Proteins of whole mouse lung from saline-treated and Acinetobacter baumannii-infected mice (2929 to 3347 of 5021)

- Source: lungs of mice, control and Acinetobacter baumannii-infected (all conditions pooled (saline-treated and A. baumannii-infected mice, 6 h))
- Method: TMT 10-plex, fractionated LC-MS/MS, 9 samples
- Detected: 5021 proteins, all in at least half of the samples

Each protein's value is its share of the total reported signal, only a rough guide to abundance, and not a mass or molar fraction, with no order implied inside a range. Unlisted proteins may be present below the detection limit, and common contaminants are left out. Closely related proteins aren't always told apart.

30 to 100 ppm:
- AP2-associated protein kinase 1 (Aak1)
- Iron-sulfur clusters transporter ABCB7, mitochondrial (Abcb7)
- ATP-binding cassette sub-family C member 3 (Abcc3)
- ATP-binding cassette sub-family C member 4 (Abcc4)
- Golgi resident protein GCP60 (Acbd3)
- Lysosomal acid phosphatase (Acp2)
- Beta-actin-like protein 2 (Actbl2)
- Beta-adducin (Add2)
- All-trans-retinol dehydrogenase [NAD(+)] ADH7 (Adh7)
- Adiponectin (Adipoq)
- Activity-dependent neuroprotector homeobox protein (Adnp)
- 2-aminoethanethiol dioxygenase (Ado)
- Proteasomal ubiquitin receptor ADRM1 (Adrm1)
- Amylo-1,6-glucosidase, 4-alpha-glucanotransferase (Agl)
- AI182371 protein (AI182371)
- A-kinase anchor protein 8 (Akap8)
- Aldo-keto reductase family 1 member C13 (Akr1c13)
- RAC-beta serine/threonine-protein kinase (Akt2)
- Alpha-1,2-mannosyltransferase ALG9 (Alg9)
- Polyunsaturated fatty acid lipoxygenase ALOX12 (Alox12)
- Aminomethyltransferase, mitochondrial (Amt)
- Anoctamin-10 (Ano10)
- Annexin A9 (Anxa9)
- Apolipoprotein C-III (Apoc3)
- Aquaporin-5 (Aqp5)
- ADP-ribosylation factor GTPase-activating protein 1 (Arfgap1)
- Arginase-2, mitochondrial (Arg2)
- Rho GTPase-activating protein 10 (Arhgap10)
- Rho GTPase-activating protein 17 (Arhgap17)
- Rho GTPase-activating protein 44 (Arhgap44)
- Rho GTPase-activating protein 9 (Arhgap9)
- Rho guanine nucleotide exchange factor 15 (Arhgef15)
- Rho guanine nucleotide exchange factor 18 (Arhgef18)
- ADP-ribosylation factor-like protein 15 (Arl15)
- ADP-ribosylation factor-like protein 8B (Arl8b)
- Armadillo repeat-containing protein 10 (Armc10)
- Arylsulfatase B (Arsb)
- Activating signal cointegrator 1 complex subunit 3 (Ascc3)
- Tether containing UBX domain for GLUT4 (Aspscr1)
- Outer mitochondrial transmembrane helix translocase (Atad1)
- Autophagy-related protein 9A (Atg9a)
- Transcriptional regulator ATRX (Atrx)
- Methylglutaconyl-CoA hydratase, mitochondrial (Auh)
- BRISC and BRCA1-A complex member 2 (Babam2)
- Pre-mRNA-splicing factor SPF27 (Bcas2)
- BCAS3 microtubule associated cell migration factor (Bcas3)
- Mitochondrial chaperone BCS1 (Bcs1l)
- BPI fold-containing family B member 1 (Bpifb1)
- BRO1 domain-containing protein BROX (Brox)
- Basigin (Bsg)
- Complement component 1 Q subcomponent-binding protein, mitochondrial (C1qbp)
- C2 domain-containing protein 2 (C2cd2)
- Complement component C8 beta chain (C8b)
- Carbonic anhydrase 14 (Ca14)
- Calmodulin-regulated spectrin-associated protein 2 (Camsap2)
- Cullin-associated NEDD8-dissociated protein 2 (Cand2)
- Calcium-regulated heat stable protein 1 (Carhsp1)
- Caspase-3 (Casp3)
- 3-oxoacyl-[acyl-carrier-protein] reductase (Cbr4)
- Coiled-coil domain-containing protein 6 (Ccdc6)
- Copper chaperone for superoxide dismutase (Ccs)
- Monocyte differentiation antigen CD14 (Cd14)
- Cell division cycle protein 27 homolog (Cdc27)
- Cyclin-dependent kinase 5 (Cdk5)
- Cyclin-dependent kinase inhibitor 1B (Cdkn1b)
- Craniofacial development protein 1 (Cfdp1)
- Charged multivesicular body protein 1a (Chmp1a)
- Charged multivesicular body protein 2a (Chmp2a)
- Charged multivesicular body protein 3 (Chmp3)
- Protein capicua homolog (Cic)
- Chloride channel CLIC-like protein 1 (Clcc1)
- H(+)/Cl(-) exchange transporter 5 (Clcn5/Clcn4)
- Metal transporter CNNM3 (Cnnm3)
- CCR4-NOT transcription complex subunit 3 (Cnot3)
- Bifunctional coenzyme A synthase (Coasy)
- Protein cordon-bleu (Cobl)
- Conserved oligomeric Golgi complex subunit 4 (Cog4)
- Conserved oligomeric Golgi complex subunit 5 (Cog5)
- Conserved oligomeric Golgi complex subunit 7 (Cog7)
- Collagen alpha-1(XV) chain (Col15a1)
- Collagen IV alpha 5 chain (Col4a5)
- COMM domain-containing protein 3 (Commd3)
- COMM domain-containing protein 9 (Commd9)
- Cytochrome c oxidase subunit 7C, mitochondrial (Cox7c)
- Carboxypeptidase N catalytic chain (Cpn1)
- Carnitine O-palmitoyltransferase 1, muscle isoform (Cpt1b)
- Ketimine reductase mu-crystallin (Crym)
- CTD small phosphatase-like protein (Ctdspl)
- Cystathionine gamma-lyase (Cth)
- Alpha-catulin (Ctnnal1)
- CTP synthase 2 (Ctps2)
- Pre-mRNA-splicing factor CWC22 homolog (Cwc22)
- NADH-cytochrome b5 reductase 1 (Cyb5r1)
- CXXC motif containing zinc binding protein (Czib)
- Uncharacterized protein C6orf47 homolog (D17h6s53e)
- Disabled homolog 2 (Dab2)
- Death-associated protein kinase 3 (Dapk3)
- DENN domain-containing protein 5A (Dennd5a)
- Diacylglycerol O-acyltransferase 1 (Dgat1)
- Diacylglycerol kinase alpha (Dgka)
- DEAH (Asp-Glu-Ala-His) box polypeptide 38 (Dhx38)
- ATP-dependent RNA helicase DHX8 (Dhx8)
- Rho GTPase-activating protein 7 (Dlc1)
- DmX-like protein 1 (Dmxl1)
- Dynein axonemal assembly factor 5 (Dnaaf5)
- DnaJ homolog subfamily C member 1 (Dnajc1)
- Deoxyribonuclease-2-alpha (Dnase2)
- Dedicator of cytokinesis protein 2 (Dock2)
- D-aminoacyl-tRNA deacylase 1 (Dtd1)
- tRNA-dihydrouridine(47) synthase [NAD(P)(+)]-like (Dus3l)
- Dual specificity protein phosphatase 3 (Dusp3)
- Enoyl-CoA hydratase domain-containing protein 2, mitochondrial (Echdc2)
- Elongation factor-like GTPase 1 (Efl1)
- Pikachurin (Egflam)
- Egl nine homolog 1 (Egln1)
- Translation initiation factor eIF2B subunit delta (Eif2b4)
- Embigin (Emb)
- EGF domain-specific O-linked N-acetylglucosamine transferase (Eogt)
- Band 4.1-like protein 1 (Epb41l1)
- Band 4.1-like protein 4B (Epb41l4b)
- Epithelial cell adhesion molecule (Epcam)
- Epsin-1 (Epn1)
- Endoplasmic reticulum lectin 1 (Erlec1)
- RNA-binding protein EWS (Ewsr1)
- FAS-associated factor 2 (Faf2)
- Oxaloacetate tautomerase Fahd2a, mitochondrial (Fahd2a)
- Protein FAM114A2 (Fam114a2)
- Constitutive coactivator of PPAR-gamma-like protein 2 (Fam120c)
- Fructose-1,6-bisphosphatase isozyme 2 (Fbp2)
- F-box only protein 6 (Fbxo6)
- L-fucose kinase (Fcsk)
- Forkhead-associated domain-containing protein 1 (Fhad1)
- Acidic fibroblast growth factor intracellular-binding protein (Fibp)
- Pre-mRNA 3'-end-processing factor FIP1 (Fip1l1)
- Fragile X messenger ribonucleoprotein 1 (Fmr1)
- Fibronectin type-III domain-containing protein 3A (Fndc3a)
- FRAS1-related extracellular matrix protein 1 (Frem1)
- Tyrosine-protein kinase Fyn (Fyn)
- GAS2-like protein 1 (Gas2l1)
- Glycerophosphodiester phosphodiesterase 1 (Gde1)
- ATPase GET3 (Get3)
- GDP-L-fucose synthase (Gfus)
- ADP-ribosylation factor-binding protein GGA1 (Gga1)
- Glutaminase kidney isoform, mitochondrial (Gls)
- Glycolipid transfer protein (Gltp)
- GDP-mannose 4,6 dehydratase (Gmds)
- Glia maturation factor gamma (Gmfg)
- Guanine nucleotide-binding protein subunit alpha-12 (Gna12)
- Guanine nucleotide-binding protein subunit beta-4 (Gnb4)
- Golgin subfamily A member 5 (Golga5)
- Phosphatidylinositol-glycan-specific phospholipase D (Gpld1)
- G-protein-signaling modulator 1 (Gpsm1)
- GrpE protein homolog 1, mitochondrial (Grpel1)
- Gstm7 protein (Gstm7)
- General transcription factor IIF subunit 2 (Gtf2f2)
- GTP-binding protein 1 (Gtpbp1)
- H-2 class II histocompatibility antigen, A-Q alpha chain (H2-Aa)
- Histone H2A.V (H2az2/H2az1)
- 3'-5' exoribonuclease HELZ2 (Helz2)
- Adenosine 5'-monophosphoramidase HINT1 (Hint1)
- Homer protein homolog 1 (Homer1)
- HCLS1-binding protein 3 (Hs1bp3)
- Hyccin (Hycc1)
- Isoamyl acetate-hydrolyzing esterase 1 homolog (Iah1)
- Antiviral innate immune response effector IFIT1 (Ifit1)
- Insulin-like growth factor 1 receptor (Igf1r)
- Insulin-like growth factor 2 mRNA-binding protein 2 (Igf2bp2)
- Interferon-inducible GTPase 1 (Iigp1)
- Pro-interleukin-16 (Il16)
- Phosphatidylinositol 3,4,5-trisphosphate 5-phosphatase 2 (Inppl1)
- Integrator complex subunit 1 (Ints1)
- Integrin alpha-X (Itgax)
- Inosine triphosphate pyrophosphatase (Itpa)
- Jupiter microtubule associated homolog 2 (Jpt2)
- Vascular endothelial growth factor receptor 2 (Kdr)
- Uncharacterized protein KIAA1671 (Kiaa1671)
- Uncharacterized protein KIAA2013 (Kiaa2013)
- Kynurenine--oxoglutarate transaminase 3 (Kyat3)
- Lysosome-associated membrane glycoprotein 2 (Lamp2)
- La-related protein 4B (Larp4b)
- Leucine carboxyl methyltransferase 1 (Lcmt1)
- LEM domain-containing protein 2 (Lemd2)
- Hormone-sensitive lipase (Lipe)
- Leiomodin-1 (Lmod1)
- Lysophosphatidylcholine acyltransferase 2 (Lpcat2)
- DISP complex protein LRCH3 (Lrch3)
- Low-density lipoprotein receptor-related protein 4 (Lrp4)
- Leucine-rich repeat-containing protein 47 (Lrrc47)
- Leucine-rich repeat neuronal protein 4 (Lrrn4)
- Latexin (Lxn)
- LysM and putative peptidoglycan-binding domain-containing protein 2 (Lysmd2)
- Leucine zipper transcription factor-like protein 1 (Lztfl1)
- Mitotic spindle assembly checkpoint protein MAD1 (Mad1l1)
- Transcription factor MafF (Maff)
- Dual specificity mitogen-activated protein kinase kinase 7 (Map2k7)
- Mitogen-activated protein kinase kinase kinase 5 (Map3k5)
- Mitogen-activated protein kinase 12 (Mapk12)
- MAP/microtubule affinity-regulating kinase 3 (Mark3/Mark1)
- S-adenosylmethionine synthase isoform type-1 (Mat1a)
- Methionine adenosyltransferase 2 subunit beta (Mat2b)
- MCG4620, isoform CRA_b (Mcc)
- Nuclear protein MDM1 (Mdm1)
- Protein MEMO1 (Memo1)
- MKIAA0357 protein (mKIAA0357)
- Multiple PDZ domain protein (Mpdz)
- Methylthioribose-1-phosphate isomerase (Mri1)
- Small ribosomal subunit protein bS16m (Mrps16)
- Methionine-R-sulfoxide reductase B3, mitochondrial (Msrb3)
- Protein misato homolog 1 (Msto1)
- Metallothionein-1 (Mt1)
- 5-formyltetrahydrofolate cyclo-ligase (Mthfs)
- Mucin-1 (Muc1)
- Musculoskeletal embryonic nuclear protein 1 (Mustn1)
- Myeloid-derived growth factor (Mydgf)
- Myosin regulatory light polypeptide 9 (Myl9)
- Unconventional myosin-X (Myo10)
- N-alpha-acetyltransferase 50 (Naa50)
- NAD kinase (Nadk)
- Nuclear cap-binding protein subunit 3 (Ncbp3)
- BOS complex subunit NCLN (Ncln)
- NADH dehydrogenase [ubiquinone] 1 alpha subcomplex subunit 2 (Ndufa2)
- NADH dehydrogenase [ubiquinone] 1 alpha subcomplex subunit 6 (Ndufa6)
- Complex I intermediate-associated protein 30, mitochondrial (Ndufaf1)
- Neogenin (Neo1)
- Nuclear factor of activated T-cells, cytoplasmic 1 (Nfatc1)
- Peptide-N(4)-(N-acetyl-beta-glucosaminyl)asparagine amidase (Ngly1)
- NIF3-like protein 1 (Nif3l1)
- Protein NipSnap homolog 1 (Nipsnap1)
- Nucleoside diphosphate kinase 3 (Nme3)
- Glycylpeptide N-tetradecanoyltransferase 1 (Nmt1)
- Nitric oxide synthase 3 (Nos3)
- COUP transcription factor 2 (Nr2f2/Nr2f1)
- Nuclear receptor-binding protein (Nrbp1)
- Cytosolic purine 5'-nucleotidase (Nt5c2)
- NAD-capped RNA hydrolase NUDT12 (Nudt12)
- Numb-like protein (Numbl)
- Nucleoporin NUP35 (Nup35)
- Nucleoporin Nup43 (Nup43)
- Opioid growth factor receptor (Ogfr)
- Oxysterol-binding protein-related protein 10 (Osbpl10)
- Oxysterol-binding protein-related protein 8 (Osbpl8)
- Osteoclast-stimulating factor 1 (Ostf1)
- OTU domain-containing protein 4 (Otud4)
- Phosphofurin acidic cluster sorting protein 2 (Pacs2)
- Protein kinase C and casein kinase II substrate protein 3 (Pacsin3)
- Platelet-activating factor acetylhydrolase IB subunit alpha1 (Pafah1b3)
- PAN2-PAN3 deadenylation complex subunit Pan3 (Pan3)
- Papilin (Papln)
- Partitioning defective 3 homolog B (Pard3b)
- Partitioning defective 6 homolog beta (Pard6b)
- Protein mono-ADP-ribosyltransferase PARP14 (Parp14)
- PAX3- and PAX7-binding protein 1 (Paxbp1)
- Protocadherin-12 (Pcdh12)
- Protocadherin gamma C3 (Pcdhgc3)
- Pericentriolar material 1 protein (Pcm1)
- Protein-L-isoaspartate O-methyltransferase domain-containing protein 1 (Pcmtd1)
- Programmed cell death protein 10 (Pdcd10)
- [Pyruvate dehydrogenase (acetyl-transferring)] kinase isozyme 2, mitochondrial (Pdk2)
- Prefoldin subunit 6 (Pfdn6)
- Peptidoglycan recognition protein 1 (Pglyrp1)
- Glucose 1,6-bisphosphate synthase (Pgm2l1)
- D-3-phosphoglycerate dehydrogenase (Phgdh)
- 14 kDa phosphohistidine phosphatase (Phpt1)
- Piezo-type mechanosensitive ion channel component 1 (Piezo1)
- Phosphatidylinositol 4-phosphate 5-kinase type-1 alpha (Pip5k1a)
- Membrane-associated phosphatidylinositol transfer protein 2 (Pitpnm2)
- Phospholipase D1 (Pld1)
- Pleckstrin homology domain-containing family A member 7 (Plekha7)
- Plexin-B1 (Plxnb1)
- Phosphopantothenate--cysteine ligase (Ppcs)
- Inositol hexakisphosphate and diphosphoinositol-pentakisphosphate kinase 2 (Ppip5k2/Ppip5k1)
- E3 ubiquitin-protein ligase PPP1R11 (Ppp1r11)
- Protein phosphatase 1 regulatory subunit 14A (Ppp1r14a)
- Protein phosphatase 1 regulatory inhibitor subunit 16B (Ppp1r16b)
- Uncharacterized protein (Ppp1r9a)
- Serine/threonine-protein phosphatase 2A 56 kDa regulatory subunit gamma isoform (Ppp2r5c)
- Peripherin (Prph)
- Phosphoribosyl pyrophosphate synthase-associated protein 1 (Prpsap1)
- Protein PRRC2A (Prrc2a)
- Proteasome activator complex subunit 3 (Psme3)
- Phosphatidylserine synthase 1 (Ptdss1)
- Protein tyrosine phosphatase type IVA 2 (Ptp4a2)
- Tyrosine-protein phosphatase non-receptor type 21 (Ptpn21)
- Receptor-type tyrosine-protein phosphatase delta (Ptprd)
- Receptor-type tyrosine-protein phosphatase epsilon (Ptpre)
- Receptor-type tyrosine-protein phosphatase F (Ptprf)
- Receptor-type tyrosine-protein phosphatase eta (Ptprj)
- Peptidyl-tRNA hydrolase 2, mitochondrial (Ptrh2)
- Pituitary tumor-transforming gene 1 protein-interacting protein (Pttg1ip)
- Parvalbumin alpha (Pvalb)
- Uncharacterized protein FLJ45252 homolog (Q6PIU9)
- Queuosine 5'-phosphate N-glycosylase/hydrolase (QNG1)
- Rab3 GTPase-activating protein catalytic subunit (Rab3gap1)
- Rab-3A-interacting protein (Rab3ip)
- Ras-related protein Rab-5B (Rab5b)
- UV excision repair protein RAD23 homolog A (Rad23a)
- Ral GTPase-activating protein subunit alpha-1 (Ralgapa1)
- Probable arginine--tRNA ligase, mitochondrial (Rars2)
- E3 ubiquitin-protein ligase RBBP6 (Rbbp6)
- RNA-binding protein 10 (Rbm10)
- RNA-binding protein 15 (Rbm15)
- Inactive rhomboid protein 1 (Rhbdf1)
- Regulator of MON1-CCZ1 complex (Rmc1)
- Regulator of microtubule dynamics protein 1 (Rmdn1)
- E3 ubiquitin-protein ligase RNF123 (Rnf123)
- RNA polymerase II-associated protein 3 (Rpap3)
- Small ribosomal subunit protein uS11 (Rps14)
- Small ribosomal subunit protein eS17 (Rps17)
- Small ribosomal subunit protein uS12 (Rps23)
- Ribosomal protein S6 kinase beta-1 (Rps6kb1)
- Radial spoke head protein 4 homolog A (Rsph4a)
- Serum amyloid A-4 protein (Saa4)
- Protein Smaug homolog 1 (Samd4a)
- Store-operated calcium entry-associated regulatory factor (Saraf)
- Protein strawberry notch homolog 1 (Sbno1)
- Signal peptidase complex catalytic subunit SEC11A (Sec11a)
- Sec24-related gene family, member D (S. cerevisiae) (Sec24d)
- Translocation protein SEC63 homolog (Sec63)
- Sentrin-specific protease 7 (Senp7)
- Glia-derived nexin (Serpine2)
- Histone-lysine N-methyltransferase SETD7 (Setd7)
- SH3 domain-binding protein 5-like (Sh3bp5l)
- Signal-induced proliferation-associated 1-like protein 2 (Sipa1l2)
- Tyrosine-protein phosphatase non-receptor type substrate 1 (Sirpa)
- Superkiller complex protein 8 (Skic8)
- Long-chain fatty acid transport protein 1 (Slc27a1)
- Equilibrative nucleoside transporter 1 (Slc29a1)
- Zinc transporter ZIP10 (Slc39a10)
- Zinc transporter SLC39A7 (Slc39a7)
- Sodium/hydrogen exchanger 6 (Slc9a6)
- Slit homolog 3 protein (Slit3)
- Mothers against decapentaplegic homolog 4 (Smad4)
- Sphingomyelin phosphodiesterase 4 (Smpd4)
- E3 ubiquitin-protein ligase SMURF2 (Smurf2/Smurf1)
- Gamma-synuclein (Sncg)
- U1 small nuclear ribonucleoprotein C (Snrpc)
- VPS10 domain-containing receptor SorCS2 (Sorcs2)
- Spermatogenesis-associated protein 6 (Spata6)
- Sequestosome-1 (Sqstm1)
- Steroid receptor RNA activator 1 (Sra1)
- Serine/arginine-rich splicing factor 10 (Srsf10)
- Signal transducing adapter molecule 1 (Stam)
- Signal transducer and activator of transcription 2 (Stat2)
- Signal transducer and transcription activator 6 (Stat6)
- Serine/threonine-protein kinase 3 (Stk3)
- Stomatin-like protein 2, mitochondrial (Stoml2)
- Syntaxin-6 (Stx6)
- Transcription elongation factor SPT5 (Supt5h)
- Surfeit locus protein 4 (Surf4)
- Synergin gamma (Synrg)
- Synaptophysin-like protein 1 (Sypl1)
- Tumor-associated calcium signal transducer 2 (Tacstd2)
- TAF15 RNA polymerase II, TATA box binding protein (TBP)-associated factor (Taf15)
- Tax1-binding protein 3 (Tax1bp3)
- TBC1 domain family member 9B (Tbc1d9b)
- F-box-like/WD repeat-containing protein TBL1XR1 (Tbl1xr1)
- Thromboxane-A synthase (Tbxas1)
- Trichoplein keratin filament-binding protein (Tchp)
- Tudor domain-containing protein 3 (Tdrd3)
- Testis development-related protein (Tdrp)
- Telomerase protein component 1 (Tep1)
- Tuftelin-interacting protein 11 (Tfip11)
- Trans-Golgi network integral membrane protein 1 (Tgoln1/Tgoln2)
- THO complex subunit 1 (Thoc1)
- Transmembrane emp24 domain-containing protein 4 (Tmed4)
- Transmembrane emp24 domain-containing protein 5 (Tmed5)
- Voltage-gated monoatomic cation channel TMEM109 (Tmem109)
- Transmembrane protein 214 (Tmem214)
- Transmembrane protein 41A (Tmem41a)
- Transmembrane protein 87A (Tmem87a)
- Target of Myb1 membrane trafficking protein (Tom1)
- Mitochondrial import receptor subunit TOM34 (Tomm34)
- Trafficking protein particle complex subunit 12 (Trappc12)
- Trafficking protein particle complex subunit 2-like protein (Trappc2l)
- Trafficking protein particle complex subunit 6B (Trappc6b)
- E3 ubiquitin-protein ligase TRIM47 (Trim47)
- Tripartite motif-containing protein 72 (Trim72)
- Telomerase RNA component interacting RNase (Trir)
- tRNA (guanine(37)-N(1))-methyltransferase (Trmt5)
- Transformation/transcription domain-associated protein (Trrap)
- Translin-associated protein X (Tsnax)
- Tetraspanin-31 (Tspan31)
- Protein tweety homolog 3 (Ttyh3)
- NEDD8-activating enzyme E1 catalytic subunit (Uba3)
- Ubiquitin-conjugating enzyme E2 variant 2 (Ube2v2)
- Ubiquitin-conjugating enzyme E2 Z (Ube2z)
- Ubiquilin-1 (Ubqln1)
- Ubiquilin-4 (Ubqln4)
- UBX domain-containing protein 1 (Ubxn1)
- Ubiquitin carboxyl-terminal hydrolase isozyme L5 (Uchl5)
- Uridine-cytidine kinase 1 (Uck1)
- Ubiquitin recognition factor in ER-associated degradation protein 1 (Ufd1)
- Vesicle-associated membrane protein 3 (Vamp3)
- Protein virilizer homolog (Virma)
- Vacuolar protein-sorting-associated protein 25 (Vps25)
- Vacuolar protein sorting-associated protein 26C (Vps26c)
- Vacuolar protein sorting-associated protein 33A (Vps33a)
- Vacuolar protein sorting-associated protein 53 homolog (Vps53)
- Serine/threonine-protein kinase VRK1 (Vrk1)
- Vesicle transport through interaction with t-SNAREs homolog 1A (Vti1a)
- Actin nucleation-promoting factor WAS (Was)
- WW domain-binding protein 2 (Wbp2)
- WD repeat and FYVE domain-containing protein 3 (Wdfy3)
- WD repeat- and FYVE domain-containing protein 4 (Wdfy4)
- WD repeat-containing protein 5 (Wdr5)
- WD repeat, SAM and U-box domain-containing protein 1 (Wdsub1)
- WAP four-disulfide core domain protein 2 (Wfdc2)
- NEDD4-like E3 ubiquitin-protein ligase WWP1 (Wwp1/Wwp2)
- Exportin-T (Xpot)
- Tyrosine--tRNA ligase, mitochondrial (Yars2)
- Transcriptional repressor protein YY1 (Yy1/Yy2)
- Zinc finger CCCH domain-containing protein 4 (Zc3h4)
- Zinc finger CCHC domain-containing protein 8 (Zcchc8)
- Zinc finger E-box-binding homeobox 2 (Zeb2)
- Zinc finger FYVE domain-containing protein 1 (Zfyve1)
- CAAX prenyl protease 1 homolog (Zmpste24)
- BUB3-interacting and GLEBS motif-containing protein ZNF207 (Znf207)
- Zinc finger protein 330 (Znf330)
- Zinc finger protein 638 (Znf638)